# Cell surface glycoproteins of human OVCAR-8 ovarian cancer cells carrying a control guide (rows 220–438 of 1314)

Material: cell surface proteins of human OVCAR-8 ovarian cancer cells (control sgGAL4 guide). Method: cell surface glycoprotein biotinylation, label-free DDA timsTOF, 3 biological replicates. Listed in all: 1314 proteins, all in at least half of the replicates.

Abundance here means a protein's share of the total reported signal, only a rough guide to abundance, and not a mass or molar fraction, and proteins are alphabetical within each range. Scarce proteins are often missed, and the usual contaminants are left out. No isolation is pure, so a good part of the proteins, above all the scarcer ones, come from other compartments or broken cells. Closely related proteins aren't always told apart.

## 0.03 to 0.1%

| gene | description |
| --- | --- |
| ABCB1 | ATP-dependent translocase ABCB1 |
| ABCC4 | ATP-binding cassette sub-family C member 4 |
| ABCC5 | ATP-binding cassette sub-family C member 5 |
| ACLY | ATP-citrate synthase |
| ACSL4 | Long-chain-fatty-acid--CoA ligase 4 |
| ADAM15 | Disintegrin and metalloproteinase domain-containing protein 15 |
| ADAM17 | Disintegrin and metalloproteinase domain-containing protein 17 |
| ADD3 | Gamma-adducin |
| ADGRG6 | Adhesion G-protein coupled receptor G6 |
| ADRB2 | Beta-2 adrenergic receptor |
| AKAP12 | A-kinase anchor protein 12 |
| ANTXR1 | Anthrax toxin receptor 1 |
| ANTXR2 | Anthrax toxin receptor 2 |
| ANXA1 | Annexin A1 |
| ANXA3 | Annexin A3 |
| AP2A1 | AP-2 complex subunit alpha-1 |
| AP2B1 | AP-2 complex subunit beta |
| AP2M1 | AP-2 complex subunit mu |
| AP2S1 | AP-2 complex subunit sigma |
| APP | Amyloid-beta precursor protein |
| ARF4 | ADP-ribosylation factor 4 |
| ARF6 | ADP-ribosylation factor 6 |
| ARPC2 | Actin-related protein 2/3 complex subunit 2 |
| ASPH | Aspartyl/asparaginyl beta-hydroxylase |
| ATAD3B | ATPase family AAA domain-containing protein 3B |
| ATP2A2 | Sarcoplasmic/endoplasmic reticulum calcium ATPase 2 |
| ATP5F1B | ATP synthase F(1) complex subunit beta, mitochondrial |
| ATP8B1 | Phospholipid-transporting ATPase IC |
| BICD2 | Protein bicaudal D homolog 2 |
| C1QBP | Complement component 1 Q subcomponent-binding protein, mitochondrial |
| CALM1 | Calmodulin-1 |
| CALR | Calreticulin |
| CAMK2D | Calcium/calmodulin-dependent protein kinase type II subunit delta |
| CAP1 | Adenylyl cyclase-associated protein 1 |
| CAPN2 | Calpain-2 catalytic subunit |
| CAVIN2 | Caveolae-associated protein 2 |
| CD151 | CD151 antigen |
| CD2AP | CD2-associated protein |
| CD99L2 | CD99 antigen-like protein 2 |
| CDC42 | Cell division control protein 42 homolog |
| CDK5 | Cyclin-dependent kinase 5 |
| CKAP4 | Cytoskeleton-associated protein 4 |
| CKAP5 | Cytoskeleton-associated protein 5 |
| CLINT1 | Clathrin interactor 1 |
| CLNS1A | Methylosome subunit pICln |
| CNNM3 | Metal transporter CNNM3 |
| CNNM4 | Metal transporter CNNM4 |
| CNP | 2',3'-cyclic-nucleotide 3'-phosphodiesterase |
| COPB1 | Coatomer subunit beta |
| CORO1B | Coronin-1B |
| CPM | Carboxypeptidase M |
| CSDE1 | Cold shock domain-containing protein E1 |
| CSNK2A1 | Casein kinase II subunit alpha |
| CSNK2A2 | Casein kinase II subunit alpha' |
| CSNK2B | Casein kinase II subunit beta |
| CTTN | Src substrate cortactin |
| DDOST | Dolichyl-diphosphooligosaccharide--protein glycosyltransferase 48 kDa subunit |
| DDX50 | ATP-dependent RNA helicase DDX50 |
| DGKA | Diacylglycerol kinase alpha |
| DIABLO | Diablo IAP-binding mitochondrial protein |
| DNM2 | Dynamin-2 |
| DSP | Desmoplakin |
| EFNB2 | Ephrin-B2 |
| EHD2 | EH domain-containing protein 2 |
| EIF5 | Eukaryotic translation initiation factor 5 |
| EMB | Embigin |
| ENG | Endoglin |
| ENPP1 | Ectonucleotide pyrophosphatase/phosphodiesterase family member 1 |
| EPB41L2 | Band 4.1-like protein 2 |
| EPCAM | Epithelial cell adhesion molecule |
| EPHB1 | Ephrin type-B receptor 1 |
| EPHB3 | Ephrin type-B receptor 3 |
| EPHB4 | Ephrin type-B receptor 4 |
| EPRS1 | Bifunctional glutamate/proline--tRNA ligase |
| ERBB3 | Receptor tyrosine-protein kinase erbB-3 |
| ERBIN | Erbin |
| ERLIN2 | Erlin-2 |
| ESYT1 | Extended synaptotagmin-1 |
| EWSR1 | RNA-binding protein EWS |
| F11R | Junctional adhesion molecule A |
| FAM171A1 | Protein FAM171A1 |
| FAS | Tumor necrosis factor receptor superfamily member 6 |
| FHL1 | Four and a half LIM domains protein 1 |
| FLOT1 | Flotillin-1 |
| FLRT2 | Leucine-rich repeat transmembrane protein FLRT2 |
| FLT4 | Vascular endothelial growth factor receptor 3 |
| FMR1 | Fragile X messenger ribonucleoprotein 1 |
| FN1 | Fibronectin |
| FSCN1 | Fascin |
| FZD1 | Frizzled-1 |
| FZD7 | Frizzled-7 |
| GAPVD1 | GTPase-activating protein and VPS9 domain-containing protein 1 |
| GGT1 | Glutathione hydrolase 1 proenzyme |
| GLO1 | Lactoylglutathione lyase |
| GNA13 | Guanine nucleotide-binding protein subunit alpha-13 |
| GNAI3 | Guanine nucleotide-binding protein G(i) subunit alpha-3 |
| GNG12 | Guanine nucleotide-binding protein G(I)/G(S)/G(O) subunit gamma-12 |
| GOLM1 | Golgi membrane protein 1 |
| GPR39 | G-protein coupled receptor 39 |
| GPRC5A | Retinoic acid-induced protein 3 |
| HDLBP | Vigilin |
| HIP1R | Huntingtin-interacting protein 1-related protein |
| HK2 | Hexokinase-2 |
| HLA-A | HLA class I histocompatibility antigen, A alpha chain |
| HLA-B | HLA class I histocompatibility antigen, B alpha chain |
| HMGB1 | High mobility group protein B1 |
| IGF1R | Insulin-like growth factor 1 receptor |
| IGSF8 | Immunoglobulin superfamily member 8 |
| IL7R | Interleukin-7 receptor subunit alpha |
| ILK | Scaffold protein ILK |
| ITGA1 | Integrin alpha-1 |
| ITGA4 | Integrin alpha-4 |
| ITGB4 | Integrin beta-4 |
| JAK2 | Tyrosine-protein kinase JAK2 |
| JPT2 | Jupiter microtubule associated homolog 2 |
| KARS1 | Lysine--tRNA ligase |
| LAMP2 | Lysosome-associated membrane glycoprotein 2 |
| LGALS3 | Galectin-3 |
| LNPEP | Leucyl-cystinyl aminopeptidase |
| LRBA | Lipopolysaccharide-responsive and beige-like anchor protein |
| LRRC8D | Volume-regulated anion channel subunit LRRC8D |
| M6PR | Cation-dependent mannose-6-phosphate receptor |
| MAP1B | Microtubule-associated protein 1B |
| MAPRE1 | Microtubule-associated protein RP/EB family member 1 |
| MCTS1 | Malignant T-cell-amplified sequence 1 |
| MELTF | Melanotransferrin |
| MET | Hepatocyte growth factor receptor |
| MIF | Macrophage migration inhibitory factor |
| MSN | Moesin |
| MYO1E | Unconventional myosin-Ie |
| MYOF | Myoferlin |
| NEGR1 | Neuronal growth regulator 1 |
| NIBAN2 | Protein Niban 2 |
| NIPSNAP1 | Protein NipSnap homolog 1 |
| NPR2 | Atrial natriuretic peptide receptor 2 |
| NRAS | GTPase NRas |
| NUP35 | Nucleoporin NUP35 |
| ORAI1 | Calcium release-activated calcium channel protein 1 |
| OXTR | Oxytocin receptor |
| P4HB | Protein disulfide-isomerase |
| PACSIN2 | Protein kinase C and casein kinase substrate in neurons protein 2 |
| PAK2 | Serine/threonine-protein kinase PAK 2 |
| PDCD6IP | Programmed cell death 6-interacting protein |
| PDIA6 | Protein disulfide-isomerase A6 |
| PFKM | ATP-dependent 6-phosphofructokinase, muscle type |
| PHB1 | Prohibitin 1 |
| PLPP1 | Phospholipid phosphatase 1 |
| PNN | Pinin |
| PPP1CA | Serine/threonine-protein phosphatase PP1-alpha catalytic subunit |
| PPP1R12A | Protein phosphatase 1 regulatory subunit 12A |
| PPP2CA | Serine/threonine-protein phosphatase 2A catalytic subunit alpha isoform |
| PPP2R1A | Serine/threonine-protein phosphatase 2A 65 kDa regulatory subunit A alpha isoform |
| PPP6R3 | Serine/threonine-protein phosphatase 6 regulatory subunit 3 |
| PRKAA1 | 5'-AMP-activated protein kinase catalytic subunit alpha-1 |
| PRSS21 | Testisin |
| PTPRA | Receptor-type tyrosine-protein phosphatase alpha |
| PTPRJ | Receptor-type tyrosine-protein phosphatase eta |
| PTPRK | Receptor-type tyrosine-protein phosphatase kappa |
| PTPRM | Receptor-type tyrosine-protein phosphatase mu |
| PXN | Paxillin |
| RAB13 | Ras-related protein Rab-13 |
| RAB14 | Ras-related protein Rab-14 |
| RAB35 | Ras-related protein Rab-35 |
| RAB38 | Ras-related protein Rab-38 |
| RAB5A | Ras-related protein Rab-5A |
| RAB5C | Ras-related protein Rab-5C |
| RAB7A | Ras-related protein Rab-7a |
| RELL1 | RELT-like protein 1 |
| RFTN1 | Raftlin |
| RHEB | GTP-binding protein Rheb |
| RIN1 | Ras and Rab interactor 1 |
| ROCK1 | Rho-associated protein kinase 1 |
| RPSA | Small ribosomal subunit protein uS2 |
| RRAS2 | Ras-related protein R-Ras2 |
| SCARB2 | Lysosome membrane protein 2 |
| SCRIB | Protein scribble homolog |
| SDC2 | Syndecan-2 |
| SEMA7A | Semaphorin-7A |
| SEPTIN2 | Septin-2 |
| SEPTIN7 | Septin-7 |
| SERBP1 | SERPINE1 mRNA-binding protein 1 |
| SERPINE1 | Plasminogen activator inhibitor 1 |
| SH3BP4 | SH3 domain-binding protein 4 |
| SLC12A9 | Solute carrier family 12 member 9 |
| SLC1A4 | Neutral amino acid transporter A |
| SLC20A1 | Sodium-dependent phosphate transporter 1 |
| SLC25A11 | Mitochondrial 2-oxoglutarate/malate carrier protein |
| SLC26A2 | Sulfate transporter |
| SLC26A6 | Solute carrier family 26 member 6 |
| SLC39A10 | Zinc transporter ZIP10 |
| SLC39A14 | Metal cation symporter ZIP14 |
| SLC39A6 | Zinc transporter ZIP6 |
| SLC44A2 | Choline transporter-like protein 2 |
| SLC4A4 | Electrogenic sodium bicarbonate cotransporter 1 |
| SLC6A15 | Sodium-dependent neutral amino acid transporter B(0)AT2 |
| SLC7A11 | Cystine/glutamate transporter |
| SLC7A2 | Cationic amino acid transporter 2 |
| SPTBN2 | Spectrin beta chain, non-erythrocytic 2 |
| STK26 | Serine/threonine-protein kinase 26 |
| STOML2 | Stomatin-like protein 2, mitochondrial |
| STXBP2 | Syntaxin-binding protein 2 |
| STXBP3 | Syntaxin-binding protein 3 |
| SURF4 | Surfeit locus protein 4 |
| SYPL1 | Synaptophysin-like protein 1 |
| TGFBR1 | TGF-beta receptor type-1 |
| TMEM63A | Mechanosensitive cation channel TMEM63A |
| TMEM67 | Meckelin |
| TNFRSF10A | Tumor necrosis factor receptor superfamily member 10A |
| TNFRSF1A | Tumor necrosis factor receptor superfamily member 1A |
| TNIK | TRAF2 and NCK-interacting protein kinase |
| TSPAN14 | Tetraspanin-14 |
| TSPAN9 | Tetraspanin-9 |
| UAP1 | UDP-N-acetylhexosamine pyrophosphorylase |
| UBE2I | SUMO-conjugating enzyme UBC9 |
| ULBP2 | UL16-binding protein 2 |
| ULBP3 | UL16-binding protein 3 |
| USP14 | Ubiquitin carboxyl-terminal hydrolase 14 |
| VPS4A | Vacuolar protein sorting-associated protein 4A |
| WDR1 | WD repeat-containing protein 1 |